**Schizosaccharomyces pombe Alkaline phosphatase (SPBC14F5.13c)**

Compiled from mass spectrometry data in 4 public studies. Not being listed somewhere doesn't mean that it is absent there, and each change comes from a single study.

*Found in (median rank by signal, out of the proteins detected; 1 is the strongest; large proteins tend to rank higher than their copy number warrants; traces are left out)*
- cultured cells — rank 1500 of 2400 (3 studies, 630 to 1600)

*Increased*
- fission yeast p41-nmt1:slp1 cells grown in EMM | thiamine (4 h, slp1 repression) vs 0 h | 1.6× (n=4)
- fission yeast p41-nmt1:slp1 cells grown in EMM | thiamine (5 h, slp1 repression) vs 0 h | 1.8× (n=4)
- fission yeast p41-nmt1:slp1 cells grown in EMM | thiamine (6 h, slp1 repression) vs 0 h | 2.3× (n=4)
- Schizosaccharomyces pombe whole-cell lysates | phosphate-free medium for 4 h vs before starvation | 1.4×
- Schizosaccharomyces pombe whole-cell lysates | phosphate-free medium for 8 h vs before starvation | 2×
- Schizosaccharomyces pombe whole-cell lysates | phosphate-free medium for 12 h vs before starvation | 2.4×
- Schizosaccharomyces pombe whole-cell lysates | phosphate-free medium for 24 h vs before starvation | 3×